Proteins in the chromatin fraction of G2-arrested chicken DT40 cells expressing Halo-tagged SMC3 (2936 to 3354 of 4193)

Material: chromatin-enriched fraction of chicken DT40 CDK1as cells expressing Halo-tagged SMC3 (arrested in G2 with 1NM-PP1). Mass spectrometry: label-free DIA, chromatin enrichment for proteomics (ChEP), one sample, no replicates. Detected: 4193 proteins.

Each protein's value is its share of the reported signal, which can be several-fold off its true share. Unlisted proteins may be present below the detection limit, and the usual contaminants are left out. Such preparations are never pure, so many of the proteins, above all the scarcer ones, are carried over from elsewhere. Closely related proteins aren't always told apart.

| symbol | protein name | amount (ppm) |
| --- | --- | --- |
| MRPL14 | Large ribosomal subunit protein uL14m | 28 |
| PDE12 | Phosphodiesterase 12 | 28 |
| MTAP | S-methyl-5'-thioadenosine phosphorylase | 28 |
| GTF2A1 | General transcription facter IIA subunit 1 variant 1 | 28 |
| FANCG | Fanconi anemia complementation group G | 28 |
| USH2A | Usherin | 28 |
| GLOD4 | Glyoxalase domain containing 4 | 28 |
| USP13 | Ubiquitin carboxyl-terminal hydrolase 13 | 28 |
| TES | Testin | 28 |
| BAP1 | Ubiquitin carboxyl-terminal hydrolase BAP1 | 28 |
| ASCC1 | Activating signal cointegrator 1 complex subunit 1 | 28 |
| NEMF | Nuclear export mediator factor | 28 |
| RASA1 | Ras GTPase-activating protein 1 | 28 |
| LOC101747338 | Zinc finger PHD-type domain-containing protein | 28 |
| RAP1GDS1 | Rap1 GTPase-GDP dissociation stimulator 1 | 28 |
| METTL13 | Methyltransferase 13, eEF1A lysine and N-terminal methyltransferase | 28 |
| ORC4 | Origin recognition complex subunit 4 | 28 |
| CENPK | Centromere protein K | 28 |
| NNT | proton-translocating NAD(P)(+) transhydrogenase | 28 |
| ZNF346 | Zinc finger protein 346 | 28 |
| CYB5A | Cytochrome b5 | 28 |
| CENPF | Centromere protein F | 28 |
| RHOC | Rho-related GTP-binding protein RhoC | 28 |
| BRCC3 | BRCA1/BRCA2-containing complex subunit 3 | 28 |
| VPS16 | Vacuolar protein sorting-associated protein 16 homolog | 28 |
| SSBP1 | Single stranded DNA binding protein 1 | 28 |
| FBXO21 | F-box protein 21 | 28 |
| ZNF592 | Zinc finger protein 592 | 28 |
| DHRS7 | Dehydrogenase/reductase 7 | 28 |
| FRA10AC1 | FRA10A associated CGG repeat 1 | 28 |
| CAND2 | TATA-binding protein interacting (TIP20) domain-containing protein | 28 |
| HDAC7 | Histone deacetylase | 28 |
| PRKAA2 | 5'-AMP-activated protein kinase catalytic subunit alpha-2 | 28 |
| UBE2L3 | E2 ubiquitin-conjugating enzyme | 28 |
| TRAIP | TRAF interacting protein | 28 |
| SSR1 | Translocon-associated protein subunit alpha | 28 |
| FKBP3 | peptidylprolyl isomerase | 28 |
| VPREB3 | V-set pre-B cell surrogate light chain 3 | 28 |
| HSPB9 | Heat shock protein family B (small) member 9 | 28 |
| ANKLE2 | Ankyrin repeat and LEM domain containing 2 | 28 |
| TRIM41 | Tripartite motif containing 41 | 28 |
| A0A8V0ZRA9 | tRNA pseudouridine(55) synthase | 28 |
| NHP2 | Ribonucloprotein | 28 |
| IGBP1 | Immunoglobulin-binding protein 1 | 28 |
| PCYT2 | ethanolamine-phosphate cytidylyltransferase | 28 |
| ZCCHC17 | Zinc finger CCHC domain-containing protein 17 | 27 |
| MRPS7 | Small ribosomal subunit protein uS7m | 27 |
| PSMB5 | Proteasome subunit beta | 27 |
| PWWP2B | PWWP domain containing 2B | 27 |
| ZBTB2 | Zinc finger and BTB domain containing 2 | 27 |
| TRMT61A | tRNA (adenine(58)-N(1))-methyltransferase catalytic subunit TRMT61A | 27 |
| SETD1B | Histone-lysine N-methyltransferase SETD1B | 27 |
| DCAF6 | DDB1 and CUL4 associated factor 6 | 27 |
| ARHGAP17 | Rho GTPase activating protein 17 | 27 |
| TADA2A | Transcriptional adapter | 27 |
| TIMM13 | Mitochondrial import inner membrane translocase subunit | 27 |
| A0A8V0YXK2 | IkappaB kinase | 27 |
| ATP5H | ATP synthase subunit d, mitochondrial | 27 |
| APOB | Apolipoprotein B | 27 |
| CEP76 | Centrosomal protein of 76 kDa | 27 |
| A0A8V0Y4J4 | F-box and leucine rich repeat protein 17 | 27 |
| SKIV2L | SKI2 subunit of superkiller complex | 27 |
| LIN37 | Protein lin-37 homolog | 27 |
| MCM9 | DNA helicase MCM9 | 27 |
| BTN1 | B30.2/SPRY domain-containing protein | 27 |
| PRPS2 | Ribose-phosphate pyrophosphokinase 2 | 27 |
| A0A8V0Y147 | PWWP domain-containing protein | 27 |
| EMC8 | ER membrane protein complex subunit 8 | 27 |
| NDEL1 | Nuclear distribution protein nudE-like 1 | 27 |
| RPAP1 | RNA polymerase II associated protein 1 | 27 |
| P08106 | Heat shock 70 kDa protein | 27 |
| NOA1 | Nitric oxide associated 1 | 27 |
| ZNF839 | Zinc finger protein 839 | 27 |
| PPM1A | Protein phosphatase 1A | 27 |
| DCTN3 | Dynactin subunit 3 | 27 |
| ACADS | short-chain acyl-CoA dehydrogenase | 27 |
| SEC14L1 | SEC14 like lipid binding 1 | 27 |
| SRPRB | Signal recognition particle receptor subunit beta | 27 |
| TIGAR | Fructose-2,6-bisphosphatase TIGAR | 27 |
| DONSON | DNA replication fork stabilization factor DONSON | 27 |
| HGS | Hepatocyte growth factor-regulated tyrosine kinase substrate | 27 |
| MRE11 | Double-strand break repair protein | 27 |
| MTHFD2 | Bifunctional methylenetetrahydrofolate dehydrogenase/cyclohydrolase, mitochondrial | 27 |
| CENPQ | Centromere protein Q | 27 |
| NRIP1 | Nuclear receptor interacting protein 1 | 27 |
| UBE2A | Ubiquitin conjugating enzyme E2 A | 27 |
| CNNM4 | Metal transporter | 27 |
| CCZ1 | CCZ1 vacuolar protein trafficking and biosis associated homolog (S. cerevisiae) | 27 |
| OAT | Ornithine aminotransferase | 26 |
| WDTC1 | WD and tetratricopeptide repeats 1 | 26 |
| MSI1 | Musashi RNA binding protein 1 | 26 |
| PLEKHF2 | Pleckstrin homology domain-containing family F member 2 | 26 |
| COPZ1 | COPI coat complex subunit zeta 1 | 26 |
| AKT1 | RAC-alpha serine/threonine-protein kinase | 26 |
| DHX34 | RNA helicase | 26 |
| FAM120B | Family with sequence similarity 120B | 26 |
| PTEN | Phosphatidylinositol 3,4,5-trisphosphate 3-phosphatase and dual-specificity protein phosphatase PTEN | 26 |
| PNPO | pyridoxal 5'-phosphate synthase | 26 |
| PSMB3 | Proteasome subunit beta type-3 | 26 |
| VDAC2 | Voltage-dependent anion-selective channel protein 2 | 26 |
| POLR2H | RNA polymerase II subunit H | 26 |
| SPI1 | Spi-1 proto-onco | 26 |
| EIF2B5 | eIF-2B GDP-GTP exchange factor subunit epsilon | 26 |
| LOC422308 | Exocyst complex component Sec3 PIP2-binding N-terminal domain-containing protein | 26 |
| ITCH | E3 ubiquitin-protein ligase | 26 |
| PIP4K2B | Phosphatidylinositol-5-phosphate 4-kinase type 2 beta | 26 |
| ESYT2 | Extended synaptotagmin 2 | 26 |
| DOCK7 | Dedicator of cytokinesis 7 | 26 |
| EFR3A | EFR3 homolog A | 26 |
| FAM129A | Family with sequence similarity 129 member A | 26 |
| ZSWIM8 | Zinc finger SWIM-type containing 8 | 26 |
| XPC | XPC complex subunit, DNA damage recognition and repair factor | 26 |
| HADH | 3-hydroxyacyl-CoA dehydrogenase | 26 |
| LCMT1 | Leucine carboxyl methyltransferase 1 | 26 |
| CILP2 | Cartilage intermediate layer protein 2 | 26 |
| TMEM43 | Transmembrane protein 43 | 26 |
| RNF8 | E3 ubiquitin-protein ligase CHFR | 26 |
| UFC1 | Ubiquitin-fold modifier-conjugating enzyme 1 | 26 |
| SUCLA2 | Succinate--CoA ligase | 26 |
| CENPP | Centromere protein P | 26 |
| TET2 | Methylcytosine dioxygenase TET | 26 |
| CPNE3 | Copine 3 | 26 |
| GADD45GIP1 | Large ribosomal subunit protein mL64 | 26 |
| FGFR1OP2 | FGFR1 oncogene partner 2 homolog | 26 |
| TADA2B | Transcriptional adaptor 2B | 26 |
| GAN | Gigaxonin | 26 |
| RELA | Transcription factor p65 | 26 |
| SP2 | Sp2 transcription factor | 26 |
| YARS2 | Tyrosine--tRNA ligase | 26 |
| DNAJB12 | DnaJ heat shock protein family (Hsp40) member B12 | 26 |
| GABPB1 | GA binding protein transcription factor beta subunit 1 | 26 |
| ECI2 | Enoyl-CoA delta isomerase 2 | 25 |
| WDR89 | WD repeat-containing protein 89 | 25 |
| LOC121108659 | Choline/carnitine acyltransferase domain-containing protein | 25 |
| LTN1 | E3 ubiquitin-protein ligase listerin | 25 |
| AMPD2 | AMP deaminase | 25 |
| MTMR6 | phosphatidylinositol-3-phosphatase | 25 |
| SETDB2 | Histone-lysine N-methyltransferase SETDB2 | 25 |
| INIP | SOSS complex subunit C | 25 |
| VPS13C | Vacuolar protein sorting 13 homolog C | 25 |
| DCK2 | Deoxycytidine kinase 2 | 25 |
| CDKAL1 | tRNA-t(6)A37 methylthiotransferase | 25 |
| FAM105A | Family with sequence similarity 105 member A | 25 |
| FAM96B | Cytosolic iron-sulfur assembly component 2B | 25 |
| RNF25 | Ring finger protein 25 | 25 |
| ATP6V1D | V-type proton ATPase subunit D | 25 |
| ZNF385A | Zinc finger protein 385A | 25 |
| SEPHS3 | selenide, water dikinase | 25 |
| PDPK1 | 3-phosphoinositide-dependent protein kinase 1 | 25 |
| RAB33B | Ras-related protein Rab-33B | 25 |
| DNM1L | Dynamin-1-like protein | 25 |
| OPA1 | Dynamin-like 120 kDa protein, mitochondrial | 25 |
| AGPS | Alkylglycerone-phosphate synthase | 25 |
| ANAPC10 | Anaphase-promoting complex subunit 10 | 25 |
| G3BP2 | G3BP stress granule assembly factor 2 | 25 |
| NAA50 | N-alpha-acetyltransferase 50 | 25 |
| RABEPK | Rab9 effector protein with kelch motifs | 25 |
| TLK1 | Tousled like kinase 1 | 25 |
| VAC14 | Protein VAC14 homolog | 25 |
| LACTB2 | Endoribonuclease LACTB2 | 25 |
| PRORSD1P | PrdX deacylase domain-containing protein 1 | 25 |
| TK1 | Thymidine kinase, cytosolic | 25 |
| GLS2 | glutaminase | 25 |
| EIF2B3 | eIF-2B GDP-GTP exchange factor subunit gamma | 24 |
| HBB | Hemoglobin subunit beta | 24 |
| VWA8 | von Willebrand factor A domain containing 8 | 24 |
| STK38 | Serine/threonine kinase 38 | 24 |
| AMFR | Autocrine motility factor receptor | 24 |
| ACTR3B | Actin-related protein 3B | 24 |
| C2H5ORF22 | Chromosome 5 open reading frame 22 | 24 |
| CDC123 | Cell division cycle protein 123 homolog | 24 |
| RRN3 | RRN3 homolog, RNA polymerase I transcription factor | 24 |
| GRK2 | G protein-coupled receptor kinase | 24 |
| SENP7 | Thioredoxin like 4B | 24 |
| RPIA | ribose-5-phosphate isomerase | 24 |
| DTL | Denticleless protein homolog | 24 |
| MED21 | Mediator of RNA polymerase II transcription subunit 21 | 24 |
| ANKRD52 | Serine/threonine-protein phosphatase 6 regulatory ankyrin repeat subunit C | 24 |
| TTI1 | TELO2 interacting protein 1 | 24 |
| CSNK1E | non-specific serine/threonine protein kinase | 24 |
| MAP2K1 | Dual specificity mitogen-activated protein kinase kinase 1 | 24 |
| CAPN15 | Calpain 15 | 24 |
| SH3BGRL | SH3 domain-binding glutamic acid-rich-like protein 1 | 24 |
| HMOX1 | heme oxygenase (biliverdin-producing) | 24 |
| COX4I1 | Cytochrome c oxidase subunit 4 | 24 |
| ZBTB48 | Zinc finger and BTB domain containing 48 | 24 |
| ECPAS | Ecm29 proteasome adaptor and scaffold | 24 |
| FBXO22 | F-box protein 22 | 24 |
| RASA2 | RAS p21 protein activator 2 | 24 |
| CCM2 | CCM2 scaffolding protein | 24 |
| DIAPH3 | Diaphanous related formin 3 | 24 |
| POLR3C | DNA-directed RNA polymerase III subunit RPC3 | 24 |
| IRF2 | Interferon regulatory factor 2 | 24 |
| CUEDC2 | CUE domain containing 2 | 24 |
| PPP1R12A | Protein phosphatase 1 regulatory subunit 12A | 24 |
| FBLN1 | Fibulin-1 | 24 |
| CYC | Cytochrome c | 24 |
| VDR | Vitamin D3 receptor | 24 |
| SEPHS1 | Selenide, water dikinase 1 | 24 |
| ARPC2 | Arp2/3 complex 34 kDa subunit | 24 |
| RBX1 | Ring-box 1 | 24 |
| HEXB | Beta-hexosaminidase | 24 |
| MTOR | Serine/threonine-protein kinase TOR | 24 |
| TRPS1 | Transcriptional repressor GATA binding 1 | 24 |
| NATD1 | Protein NATD1 | 24 |
| FAR1 | Fatty acyl-CoA reductase 1 | 24 |
| KATNA1 | Katanin p60 ATPase-containing subunit A1 | 24 |
| RAB27A | Ras-related protein Rab-27A | 24 |
| ACBD6 | Acyl-CoA-binding domain-containing protein 6 | 24 |
| HINT2 | Adenosine 5'-monophosphoramidase HINT1 | 24 |
| KIF18B | Kinesin-like protein KIF18B | 24 |
| COA7 | Cytochrome c oxidase assembly factor 7 | 24 |
| KLHL7 | Kelch-like protein 7 | 24 |
| MDM1 | Nuclear protein MDM1 | 24 |
| GINS1 | DNA replication complex GINS protein PSF1 | 24 |
| LANCL2 | LanC like 2 | 24 |
| KMT5A | [histone H4]-lysine(20) N-methyltransferase | 24 |
| CTSA | Cathepsin A | 24 |
| LMF2 | Lipase maturation factor | 24 |
| EPC1 | Enhancer of polycomb homolog | 23 |
| TACC1 | Transforming acidic coiled-coil-containing protein C-terminal domain-containing protein | 23 |
| ELP3 | Elongator complex protein 3 | 23 |
| SIAH1 | E3 ubiquitin-protein ligase | 23 |
| PPP2R5A | Serine/threonine protein phosphatase 2A regulatory subunit | 23 |
| FHL3 | Four and a half LIM domains 3 | 23 |
| YWHAH | Tyrosine 3-monooxygenase/tryptophan 5-monooxygenase activation protein eta | 23 |
| NDOR1 | NADPH-dependent diflavin oxidoreductase 1 | 23 |
| GINS2 | GINS complex subunit 2 | 23 |
| GATAD1 | GATA zinc finger domain-containing protein 1 | 23 |
| BAG2 | BAG cochaperone 2 | 23 |
| IMPA2 | Inositol-1-monophosphatase | 23 |
| UQCRC1 | Ubiquinol-cytochrome c reductase core protein 1 | 23 |
| SUPT7L | SPT7 like, STAGA complex subunit gamma | 23 |
| ASAP2 | ArfGAP with SH3 domain, ankyrin repeat and PH domain 2 | 23 |
| TXNRD1 | thioredoxin-disulfide reductase | 23 |
| SLC25A13 | Solute carrier family 25 member 13 | 23 |
| A0A8V0XZ67 | Proteasome subunit alpha type-2 | 23 |
| TMCO1 | Calcium load-activated calcium channel | 23 |
| NHEJ1 | Non-homologous end joining factor 1 | 23 |
| GMEB1 | Glucocorticoid modulatory element binding protein 1 | 23 |
| COPS7A | COP9 signalosome subunit 7A | 23 |
| DPM1 | Dolichol-phosphate mannosyltransferase subunit 1 | 23 |
| A0A8V0XPN7 | B30.2/SPRY domain-containing protein | 23 |
| FASTKD2 | FAST kinase domains 2 | 23 |
| UROS | uroporphyrinogen-III synthase | 23 |
| CNOT11 | CCR4-NOT transcription complex subunit 11 | 23 |
| AGFG1 | ArfGAP with FG repeats 1 | 23 |
| GMPPB | GDP-mannose pyrophosphorylase B | 23 |
| MRPL48 | Mitochondrial ribosomal protein L48 | 23 |
| SEC61G | Protein transport protein Sec61 subunit gamma | 23 |
| ILK | Scaffold protein ILK | 23 |
| DNAJC1 | DnaJ heat shock protein family (Hsp40) member C1 | 23 |
| NIPSNAP2 | Nipsnap homolog 2 | 23 |
| SRR | L-serine ammonia-lyase | 23 |
| ARFIP1 | ADP ribosylation factor interacting protein 1 | 23 |
| EIF4ENIF1 | Eukaryotic translation initiation factor 4E nuclear import factor 1 | 23 |
| ENO2 | Gamma-enolase | 22 |
| TMOD3 | Tropomodulin 3 | 22 |
| FHOD1 | Formin homology 2 domain containing 1 | 22 |
| PGGT1B | Geranylgeranyl transferase type-1 subunit beta | 22 |
| GMEB2 | Glucocorticoid modulatory element binding protein 2 | 22 |
| YTHDC2 | RNA helicase | 22 |
| CLIP1 | CAP-Gly domain-containing linker protein 1 | 22 |
| RNF213 | Ring finger protein 213 | 22 |
| RHOG2 | RHOG family member 2 | 22 |
| PPP3CB | Serine/threonine-protein phosphatase | 22 |
| TTC14 | Tetratricopeptide repeat domain 14 | 22 |
| PSME4 | Proteasome activator subunit 4 | 22 |
| LOC415641 | Golgin subfamily B member 1-like | 22 |
| LOC107049501 | Astrocytic phosphoprotein PEA-15 | 22 |
| DAP3 | Small ribosomal subunit protein mS29 | 22 |
| RHOT2 | Mitochondrial Rho GTPase 2 | 22 |
| ZBTB14 | Zinc finger and BTB domain-containing protein 14 | 22 |
| ARB2A | Cotranscriptional regulator ARB2A homolog | 22 |
| SSBP3 | Single-stranded DNA-binding protein 3 | 22 |
| RAB3A | Ras-related protein Rab-3 | 22 |
| PIK3CA | phosphatidylinositol-4,5-bisphosphate 3-kinase | 22 |
| APIP | Methylthioribulose-1-phosphate dehydratase | 22 |
| LRSAM1 | Leucine rich repeat and sterile alpha motif containing 1 | 22 |
| EMC2 | ER membrane protein complex subunit 2 | 22 |
| CIP2A | Protein CIP2A homolog | 22 |
| CEP63 | Centrosomal protein of 63 kDa | 22 |
| AP4M1 | AP-4 complex subunit mu-1 | 22 |
| CXorf57 | RPA1 related single stranded DNA binding protein, X-linked | 22 |
| LYN | Tyrosine-protein kinase | 22 |
| BDP1 | B double prime 1, subunit of RNA polymerase III transcription initiation factor IIIB | 22 |
| TRIM59 | Tripartite motif-containing protein 59 | 22 |
| MRPS23 | Mitochondrial ribosomal protein S23 | 22 |
| LOC101751887 | Uncharacterized protein | 22 |
| TMEM263 | Transmembrane protein 263 | 22 |
| WDYHV1 | Protein N-terminal glutamine amidohydrolase | 22 |
| CHUK | Inhibitor of nuclear factor kappa-B kinase subunit alpha | 22 |
| ING1 | Inhibitor of growth protein | 22 |
| TICAM1 | TIR domain-containing adapter molecule 1 | 22 |
| RIOK2 | non-specific serine/threonine protein kinase | 22 |
| FLII | FLII, actin remodeling protein | 22 |
| GMPPA | GDP-mannose pyrophosphorylase A | 22 |
| SUPT3H | SPT3 homolog, SAGA and STAGA complex | 22 |
| ICE2 | Interactor of little elongation complex ELL subunit 2 | 22 |
| RNPEP | Arginyl aminopeptidase | 22 |
| UIMC1 | BRCA1-A complex subunit RAP80 | 22 |
| RNF216 | Ring finger protein 216 | 22 |
| STK26 | non-specific serine/threonine protein kinase | 22 |
| RMND5A | Required for meiotic nuclear division 5 homolog A | 22 |
| AP4B1 | AP complex subunit beta | 22 |
| BTF3 | Transcription factor BTF3 | 22 |
| PRKD1 | Serine/threonine-protein kinase | 22 |
| AP3D1 | Adaptor related protein complex 3 subunit delta 1 | 22 |
| ARPC1A | Actin-related protein 2/3 complex subunit | 22 |
| GLT1D1 | Glycosyltransferase 1 domain containing 1 | 22 |
| IPO11 | Importin 11 | 21 |
| SEC61A1 | SEC61 translocon subunit alpha 1 | 21 |
| MOB4 | MOB-like protein phocein | 21 |
| DBF4 | Protein DBF4 homolog A | 21 |
| GNB1 | Guanine nucleotide-binding protein G(I)/G(S)/G(T) subunit beta-1 | 21 |
| UBE2L6 | E2 ubiquitin-conjugating enzyme | 21 |
| ZCCHC11 | RNA uridylyltransferase | 21 |
| TOMM20 | Translocase of outer mitochondrial membrane 20 | 21 |
| HIP1R | Huntingtin interacting protein 1 related | 21 |
| PRKRIP1 | PRKR-interacting protein 1 homolog | 21 |
| WEE1 | Wee1-like protein kinase | 21 |
| MRPS16 | Small ribosomal subunit protein bS16m | 21 |
| TNRC6A | Trinucleotide repeat containing adaptor 6A | 21 |
| MRPL13 | Mitochondrial ribosomal protein L13 | 21 |
| ARFGEF1 | ADP ribosylation factor guanine nucleotide exchange factor 1 | 21 |
| KBTBD2 | Kelch repeat and BTB domain containing 2 | 21 |
| ZNF606 | C2H2-type domain-containing protein | 21 |
| CDCA3 | Cell division cycle associated 3 | 21 |
| CZIB | CXXC motif containing zinc binding protein | 21 |
| CDC23 | Cell division cycle 23 | 21 |
| ERCC6 | ERCC excision repair 6, chromatin remodeling factor | 21 |
| UBFD1 | Ubiquitin family domain containing 1 | 21 |
| ARFGAP3 | ADP-ribosylation factor GTPase-activating protein 3 | 21 |
| PGM2 | Phosphoglucomutase 2 | 21 |
| DCAF8 | DDB1- and CUL4-associated factor 8 | 21 |
| SEC63 | SEC63 homolog, protein translocation regulator | 21 |
| DNAJB4 | DnaJ heat shock protein family (Hsp40) member B4 | 21 |
| SIAH2 | E3 ubiquitin-protein ligase | 21 |
| UBR2 | E3 ubiquitin-protein ligase | 21 |
| TSEN2 | tRNA-splicing endonuclease subunit Sen2 | 21 |
| CYP17A1 | Steroid 17-alpha-hydroxylase/17,20 lyase | 21 |
| KPNA1 | Importin subunit alpha-5 | 21 |
| ANAPC5 | Anaphase-promoting complex subunit 5 | 21 |
| C9orf64 | Queuosine 5'-phosphate N-glycosylase/hydrolase | 21 |
| LOC101748694 | C2H2-type domain-containing protein | 21 |
| NCKIPSD | NCK interacting protein with SH3 domain | 21 |
| PFDN4 | Prefoldin subunit 4 | 21 |
| MBD4 | Methyl-CpG binding domain 4, DNA glycosylase | 21 |
| A0A8V0YVC0 | SAP30 like | 21 |
| LOC101748032 | Ig-like domain-containing protein | 21 |
| MAPKAPK2 | MAPK activated protein kinase 2 | 21 |
| LOC107049486 | N-terminal amino-acid N(alpha)-acetyltransferase NatA | 21 |
| EPN3 | Epsin 3 | 21 |
| DDX11 | DEAD/H-box helicase 11 | 21 |
| UBE3D | E3 ubiquitin-protein ligase E3D | 21 |
| DDX59 | RNA helicase | 21 |
| AP2S1 | AP complex subunit sigma | 21 |
| IKBKG | NF-kappa-B essential modulator | 21 |
| TBPL1 | TATA box-binding protein-like 1 | 20 |
| KMT5B | [histone H4]-N-methyl-L-lysine20 N-methyltransferase KMT5B | 20 |
| ELMO2 | Engulfment and cell motility 2 | 20 |
| DENND5A | DENN domain containing 5A | 20 |
| A0A8V0XIH5 | Zinc finger protein 292 | 20 |
| WDR91 | WD repeat-containing protein 91 | 20 |
| RPS15 | Small ribosomal subunit protein uS19 | 20 |
| ZNF800 | Zinc finger protein 800 | 20 |
| ATP6V0D1 | V-type proton ATPase subunit | 20 |
| RNASEH1 | Ribonuclease H1 | 20 |
| NTAN1 | N-terminal asparagine amidase | 20 |
| TUBGCP6 | Tubulin gamma complex associated protein 6 | 20 |
| DHX29 | ATP-dependent RNA helicase DHX29 | 20 |
| MAN2A1 | Alpha-mannosidase | 20 |
| UBE3C | HECT-type E3 ubiquitin transferase | 20 |
| PTMS | Uncharacterized protein | 20 |
| SIRT5 | NAD-dependent protein deacylase sirtuin-5, mitochondrial | 20 |
| CHD6 | DNA helicase | 20 |
| HBS1L | HBS1-like protein | 20 |
| GNAI1 | Guanine nucleotide-binding protein G(i) subunit alpha-1 | 20 |
| GID8 | Glucose-induced degradation protein 8 homolog | 20 |
| DHDH | Trans-1,2-dihydrobenzene-1,2-diol dehydrogenase | 20 |
| TMX2 | Thioredoxin related transmembrane protein 2 | 20 |
| A0A8V0Z7A5 | Protein FAM136A | 20 |
| CRIPT | Cysteine-rich PDZ-binding protein | 20 |
| DPH6 | Diphthine--ammonia ligase | 20 |
| HSD17B7 | Hydroxysteroid 17-beta dehydrogenase 7 | 20 |
| LOC107050463 | Uncharacterized protein | 20 |
| COPE | Coatomer subunit epsilon | 20 |
| RNLS | Renalase, FAD-dependent amine oxidase | 20 |
| ACSS2 | Propionate--CoA ligase | 20 |
| TUBA3E | Tubulin alpha chain | 20 |
| CARHSP1 | Calcium regulated heat stable protein 1 | 20 |
| ACYP1 | Acylphosphatase-1 | 20 |
| GCOG8 | Conserved oligomeric Golgi complex subunit 8 | 20 |
| METTL18 | protein-histidine N-methyltransferase | 20 |
| NR2C2AP | Nuclear receptor 2C2 associated protein | 20 |
| PDXDC1 | Pyridoxal dependent decarboxylase domain containing 1 | 20 |
| CETN2 | Centrin 2 | 20 |
| DGKA | Diacylglycerol kinase | 20 |
| RYBP | RING1 and YY1 binding protein | 20 |
| UQCRC2 | Ubiquinol-cytochrome c reductase core protein 2 | 20 |
| C11orf57 | NKAP domain containing 1 | 20 |
| AGO3 | Protein argonaute-3 | 20 |
| Mtch2 | Mitochondrial carrier 2 | 20 |
| ANAPC2 | Anaphase-promoting complex subunit 2 | 20 |
| PITPNM2 | Phosphatidylinositol transfer protein membrane associated 2 | 20 |
| PSMA2 | Proteasome subunit alpha 2 | 20 |
| MRPL23 | Large ribosomal subunit protein uL23m | 20 |
| DUSP22 | Dual specificity phosphatase 22 | 20 |
| CENPR | Centromere protein R | 20 |
| BCL10 | B-cell CLL/lymphoma 10 | 20 |
| IDH3B | Isocitrate dehydrogenase | 20 |
| NUDT15 | Nudix hydrolase 15 | 19 |
| MYO9B | Myosin IXB | 19 |
| OSBPL9 | Oxysterol-binding protein | 19 |
| QDPR | Quinoid dihydropteridine reductase | 19 |
| TNFAIP8L1 | Tumor necrosis factor alpha-induced protein 8-like protein 1 | 19 |
| MAPRE2 | Microtubule-associated protein RP/EB family member 2 | 19 |
| HSF3 | Heat shock factor protein 3 | 19 |
| PIGS | Phosphatidylinositol glycan anchor biosynthesis class S | 19 |